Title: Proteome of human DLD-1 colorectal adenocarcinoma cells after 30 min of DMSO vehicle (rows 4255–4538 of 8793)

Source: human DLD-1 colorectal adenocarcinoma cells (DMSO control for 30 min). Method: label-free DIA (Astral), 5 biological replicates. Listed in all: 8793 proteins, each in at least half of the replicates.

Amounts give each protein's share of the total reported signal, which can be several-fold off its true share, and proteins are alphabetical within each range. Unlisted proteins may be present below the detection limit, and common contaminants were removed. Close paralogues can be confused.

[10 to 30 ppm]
gene_name	protein
ABCB10	ATP-binding cassette sub-family B member 10, mitochondrial
ABCB7	Iron-sulfur clusters transporter ABCB7, mitochondrial
ACSF2	Medium-chain acyl-CoA ligase ACSF2, mitochondrial
AFTPH	Aftiphilin
AGMAT	Guanidino acid hydrolase, mitochondrial
AGPAT3	1-acyl-sn-glycerol-3-phosphate acyltransferase gamma
AIDA	Axin interactor, dorsalization-associated protein
AKAP13	A-kinase anchor protein 13
ALG6	Dolichyl pyrophosphate Man9GlcNAc2 alpha-1,3-glucosyltransferase
ANKRD27	Ankyrin repeat domain-containing protein 27
ANKS1A	Ankyrin repeat and SAM domain-containing protein 1A
APOBEC3F	DNA dC->dU-editing enzyme APOBEC-3F
APOOL	MICOS complex subunit MIC27
ARFGEF1	Brefeldin A-inhibited guanine nucleotide-exchange protein 1
ARFGEF2	Brefeldin A-inhibited guanine nucleotide-exchange protein 2
ARHGEF12	Rho guanine nucleotide exchange factor 12
ARHGEF18	Rho guanine nucleotide exchange factor 18
ARHGEF5	Rho guanine nucleotide exchange factor 5
ARHGEF6	Rho guanine nucleotide exchange factor 6
ARPIN	Arpin
ASCC2	Activating signal cointegrator 1 complex subunit 2
ASCC3	Activating signal cointegrator 1 complex subunit 3
ATP2B3	Plasma membrane calcium-transporting ATPase 3
ATRAID	All-trans retinoic acid-induced differentiation factor
ATRX	Transcriptional regulator ATRX
AUH	Methylglutaconyl-CoA hydratase, mitochondrial
BABAM1	BRISC and BRCA1-A complex member 1
BAG1	BAG family molecular chaperone regulator 1
BAZ2A	Bromodomain adjacent to zinc finger domain protein 2A
BCKDK	Branched-chain alpha-ketoacid dehydrogenase kinase
BCR	Breakpoint cluster region protein
BRAT1	Integrator complex assembly factor BRAT1
BRD3	Bromodomain-containing protein 3
BRD8	Bromodomain-containing protein 8
C19orf12	Protein C19orf12
C6orf120	UPF0669 protein C6orf120
CASP4	Caspase-4
CBX8	Chromobox protein homolog 8
CD320	CD320 antigen
CDC123	Translation initiation factor eIF2 assembly protein
CDC42BPA	Serine/threonine-protein kinase MRCK alpha
CDC42BPG	Serine/threonine-protein kinase MRCK gamma
CDC42EP1	Cdc42 effector protein 1
CHAF1A	Chromatin assembly factor 1 subunit A
CHD8	Chromodomain-helicase-DNA-binding protein 8
CHDH	Choline dehydrogenase, mitochondrial
CIC	Protein capicua homolog
CLK3	Dual specificity protein kinase CLK3
CMC2	COX assembly mitochondrial protein 2 homolog
CNOT10	CCR4-NOT transcription complex subunit 10
COG4	Conserved oligomeric Golgi complex subunit 4
COL1A1	Collagen alpha-1(I) chain
COMMD5	COMM domain-containing protein 5
CPSF4	Cleavage and polyadenylation specificity factor subunit 4
CPT1A	Carnitine O-palmitoyltransferase 1, liver isoform
CRBN	Protein cereblon
CRELD1	Protein disulfide isomerase CRELD1
CRIPT	Cysteine-rich PDZ-binding protein
CRYBG3	Very large A-kinase anchor protein
CTDP1	RNA polymerase II subunit A C-terminal domain phosphatase
CYP2S1	Cytochrome P450 2S1
DDX31	ATP-dependent DNA helicase DDX31
DESI1	Desumoylating isopeptidase 1
DGAT1	Diacylglycerol O-acyltransferase 1
DHX37	Probable ATP-dependent RNA helicase DHX37
DHX38	Pre-mRNA-splicing factor ATP-dependent RNA helicase PRP16
DNAJC21	DnaJ homolog subfamily C member 21
DNTTIP1	Deoxynucleotidyltransferase terminal-interacting protein 1
DTX3L	E3 ubiquitin-protein ligase DTX3L
DUS3L	tRNA-dihydrouridine(47) synthase [NAD(P)(+)]-like
DVL3	Segment polarity protein dishevelled homolog DVL-3
EGLN1	Egl nine homolog 1
EHMT1	Histone-lysine N-methyltransferase EHMT1
EPHB4	Ephrin type-B receptor 4
ERAP2	Endoplasmic reticulum aminopeptidase 2
ERCC3	General transcription and DNA repair factor IIH helicase/translocase subunit XPB
ERGIC1	Endoplasmic reticulum-Golgi intermediate compartment protein 1
ETFDH	Electron transfer flavoprotein-ubiquinone oxidoreductase, mitochondrial
EXOC6	Exocyst complex component 6
FAM107B	Protein FAM107B
FAM133B	Protein FAM133B
FARP1	FERM, ARHGEF and pleckstrin domain-containing protein 1
FBXL15	F-box/LRR-repeat protein 15
FBXL18	F-box/LRR-repeat protein 18
FHL3	Four and a half LIM domains protein 3
FLYWCH1	FLYWCH-type zinc finger-containing protein 1
FPGS	Folylpolyglutamate synthase, mitochondrial
GBP1	Guanylate-binding protein 1
GEMIN2	Gem-associated protein 2
GEMIN6	Gem-associated protein 6
GFER	FAD-linked sulfhydryl oxidase ALR
GGCX	Vitamin K-dependent gamma-carboxylase
GLUL	Glutamine synthetase
GOSR1	Golgi SNAP receptor complex member 1
GPAA1	GPI-anchor transamidase component GPAA1
GPHN	Gephyrin
GTF3C6	General transcription factor 3C polypeptide 6
GXYLT1	Glucoside xylosyltransferase 1
HERPUD1	Homocysteine-responsive endoplasmic reticulum-resident ubiquitin-like domain member 1 protein
HID1	Protein HID1
HOXB9	Homeobox protein Hox-B9
IFI30	Gamma-interferon-inducible lysosomal thiol reductase
IFT20	Intraflagellar transport protein 20 homolog
INPP1	Inositol polyphosphate 1-phosphatase
INPP5B	Type II inositol 1,4,5-trisphosphate 5-phosphatase
INTS5	Integrator complex subunit 5
INTS9	Integrator complex subunit 9
IREB2	Iron-responsive element-binding protein 2
JMY	Junction-mediating and -regulatory protein
JUND	Transcription factor JunD
KIAA1143	Uncharacterized protein KIAA1143
KIF21A	Kinesin-like protein KIF21A
KIF3B	Kinesin-like protein KIF3B
KLC4	Kinesin light chain 4
KLF12	Krueppel-like factor 12
KLHDC4	Kelch domain-containing protein 4
LACTB	Serine beta-lactamase-like protein LACTB, mitochondrial
LIG4	DNA ligase 4
LMAN2L	VIP36-like protein
LPCAT2	Lysophosphatidylcholine acyltransferase 2
LRBA	Lipopolysaccharide-responsive and beige-like anchor protein
LRSAM1	E3 ubiquitin-protein ligase LRSAM1
MALT1	Mucosa-associated lymphoid tissue lymphoma translocation protein 1
MAN2B2	Epididymis-specific alpha-mannosidase
MARK3	MAP/microtubule affinity-regulating kinase 3
MED11	Mediator of RNA polymerase II transcription subunit 11
MED15	Mediator of RNA polymerase II transcription subunit 15
MED22	Mediator of RNA polymerase II transcription subunit 22
MICU1	Calcium uptake protein 1, mitochondrial
MIDEAS	Mitotic deacetylase-associated SANT domain protein
MKLN1	Muskelin
MMTAG2	Multiple myeloma tumor-associated protein 2
MPP1	55 kDa erythrocyte membrane protein
MRPL35	Large ribosomal subunit protein bL35m
MRPS12	Small ribosomal subunit protein uS12m
MSRB2	Methionine-R-sulfoxide reductase B2, mitochondrial
MT-ND4	NADH-ubiquinone oxidoreductase chain 4
MTARC1	Mitochondrial amidoxime-reducing component 1
MTCH1	Mitochondrial carrier homolog 1
MTR	Methionine synthase
MVB12A	Multivesicular body subunit 12A
NAA35	N-alpha-acetyltransferase 35, NatC auxiliary subunit
NADK2	NAD kinase 2, mitochondrial
NDUFB5	NADH dehydrogenase [ubiquinone] 1 beta subcomplex subunit 5, mitochondrial
NDUFB7	NADH dehydrogenase [ubiquinone] 1 beta subcomplex subunit 7
NEO1	Neogenin
NEU1	Sialidase-1
NFATC2IP	NFATC2-interacting protein
NFIC	Nuclear factor 1 C-type
NFYC	Nuclear transcription factor Y subunit gamma
NHEJ1	Non-homologous end-joining factor 1
NIPBL	Nipped-B-like protein
NME3	Nucleoside diphosphate kinase 3
NMNAT1	Nicotinamide/nicotinic acid mononucleotide adenylyltransferase 1
NOA1	Nitric oxide-associated protein 1
NPTN	Neuroplastin
NR2F6	Nuclear receptor subfamily 2 group F member 6
NRF1	Nuclear respiratory factor 1
NSMCE2	E3 SUMO-protein ligase NSE2
NSUN6	tRNA (cytosine(72)-C(5))-methyltransferase NSUN6
NVL	Nuclear valosin-containing protein-like
OS9	Protein OS-9
OSBPL11	Oxysterol-binding protein-related protein 11
OTULIN	Ubiquitin thioesterase otulin
OXSM	3-oxoacyl-[acyl-carrier-protein] synthase, mitochondrial
PAAF1	Proteasomal ATPase-associated factor 1
PAPOLG	Poly(A) polymerase gamma
PCF11	Pre-mRNA cleavage complex 2 protein Pcf11
PCLAF	PCNA-associated factor
PDLIM2	PDZ and LIM domain protein 2
PHACTR4	Phosphatase and actin regulator 4
PHC3	Polyhomeotic-like protein 3
PI4KB	Phosphatidylinositol 4-kinase beta
PIK3R4	Phosphoinositide 3-kinase regulatory subunit 4
PIP5K1A	Phosphatidylinositol 4-phosphate 5-kinase type-1 alpha
PLD1	Phospholipase D1
PLK1	Serine/threonine-protein kinase PLK1
PMF1	Polyamine-modulated factor 1
POFUT2	GDP-fucose protein O-fucosyltransferase 2
POLE4	DNA polymerase epsilon subunit 4
POLR2K	DNA-directed RNA polymerases I, II, and III subunit RPABC4
POLR3E	DNA-directed RNA polymerase III subunit RPC5
POMK	Protein O-mannose kinase
POU2F1	POU domain, class 2, transcription factor 1
PPM1H	Protein phosphatase 1H
PPP1R37	Protein phosphatase 1 regulatory subunit 37
PPP2R5A	Serine/threonine-protein phosphatase 2A 56 kDa regulatory subunit alpha isoform
PRIM2	DNA primase large subunit
PRKCA	Protein kinase C alpha type
QRSL1	Glutamyl-tRNA(Gln) amidotransferase subunit A, mitochondrial
RAB23	Ras-related protein Rab-23
RAB33B	Ras-related protein Rab-33B
RAD51AP1	RAD51-associated protein 1
RAI14	Ankycorbin
RBFOX2	RNA binding protein fox-1 homolog 2
RBM15B	Putative RNA-binding protein 15B
RBM19	Probable RNA-binding protein 19
RBM33	RNA-binding protein 33
RIOX1	Ribosomal oxygenase 1
RIPOR1	Rho family-interacting cell polarization regulator 1
RNASET2	Ribonuclease T2
RNF220	E3 ubiquitin-protein ligase RNF220
RPP21	Ribonuclease P protein subunit p21
RXRB	Retinoic acid receptor RXR-beta
SARS2	Serine--tRNA ligase, mitochondrial
SCRN2	Secernin-2
SDHD	Succinate dehydrogenase [ubiquinone] cytochrome b small subunit, mitochondrial
SELENBP1	Methanethiol oxidase
SFSWAP	Splicing factor, suppressor of white-apricot homolog
SH3GL2	Endophilin-A1
SHCBP1	SHC SH2 domain-binding protein 1
SIX5	Homeobox protein SIX5
SLC35B1	Solute carrier family 35 member B1
SLC35E1	Solute carrier family 35 member E1
SLC39A6	Zinc transporter ZIP6
SLC7A2	Cationic amino acid transporter 2
SMARCA2	SWI/SNF-related matrix-associated actin-dependent regulator of chromatin subfamily A member 2
SMARCD1	SWI/SNF-related matrix-associated actin-dependent regulator of chromatin subfamily D member 1
SMYD2	N-lysine methyltransferase SMYD2
SOS1	Son of sevenless homolog 1
SP2	Transcription factor Sp2
SPAG5	Sperm-associated antigen 5
SPECC1L	Cytospin-A
SPTLC2	Serine palmitoyltransferase 2
STAU2	Double-stranded RNA-binding protein Staufen homolog 2
STEEP1	STING ER exit protein
STK3	Serine/threonine-protein kinase 3
STK4	Serine/threonine-protein kinase 4
STRN4	Striatin-4
SULT1A1	Sulfotransferase 1A1
TAB1	TGF-beta-activated kinase 1 and MAP3K7-binding protein 1
TBC1D10A	TBC1 domain family member 10A
TBC1D24	TBC1 domain family member 24
TBK1	Serine/threonine-protein kinase TBK1
TCP11L2	T-complex protein 11-like protein 2
TFAP4	Transcription factor AP-4
TGOLN2	Trans-Golgi network integral membrane protein 2
TMED3	Transmembrane emp24 domain-containing protein 3
TMEM128	Transmembrane protein 128
TMEM222	Transmembrane protein 222
TMEM230	Transmembrane protein 230
TMUB1	Transmembrane and ubiquitin-like domain-containing protein 1
TMUB2	Transmembrane and ubiquitin-like domain-containing protein 2
TNRC6A	Trinucleotide repeat-containing gene 6A protein
TOR1B	Torsin-1B
TOR2A	Torsin-2A
TRADD	Tumor necrosis factor receptor type 1-associated DEATH domain protein
TRAF3IP1	TRAF3-interacting protein 1
TRAF6	TNF receptor-associated factor 6
TRAPPC12	Trafficking protein particle complex subunit 12
TRAPPC5	Trafficking protein particle complex subunit 5
TRIM24	Transcription intermediary factor 1-alpha
TRMT2A	tRNA (uracil-5-)-methyltransferase homolog A
TSC22D1	TSC22 domain family protein 1
TSPYL1	Testis-specific Y-encoded-like protein 1
TTC12	Tetratricopeptide repeat protein 12
TTC38	Tetratricopeptide repeat protein 38
TXNDC15	Thioredoxin domain-containing protein 15
TYW3	tRNA wybutosine-synthesizing protein 3 homolog
UBN1	Ubinuclein-1
UNG	Uracil-DNA glycosylase
USP13	Ubiquitin carboxyl-terminal hydrolase 13
UXS1	UDP-glucuronic acid decarboxylase 1
VCPIP1	Deubiquitinating protein VCPIP1
VEZT	Vezatin
VPS72	Vacuolar protein sorting-associated protein 72 homolog
VRK2	Serine/threonine-protein kinase VRK2
WASF1	Actin-binding protein WASF1
WASH6P	WAS protein family homolog 6
WBP4	WW domain-binding protein 4
WWP2	NEDD4-like E3 ubiquitin-protein ligase WWP2
XRCC4	DNA repair protein XRCC4
YTHDF1	YTH domain-containing family protein 1
ZBTB10	Zinc finger and BTB domain-containing protein 10
ZC3H8	Zinc finger CCCH domain-containing protein 8
ZC3HAV1L	Zinc finger CCCH-type antiviral protein 1-like
ZCCHC9	Zinc finger CCHC domain-containing protein 9
ZNF330	Zinc finger protein 330
ZNF462	Zinc finger protein 462
ZNF593	Zinc finger protein 593
ZNF598	E3 ubiquitin-protein ligase ZNF598
ZNF93	Zinc finger protein 93
ZNHIT2	Zinc finger HIT domain-containing protein 2
ZNHIT6	Box C/D snoRNA protein 1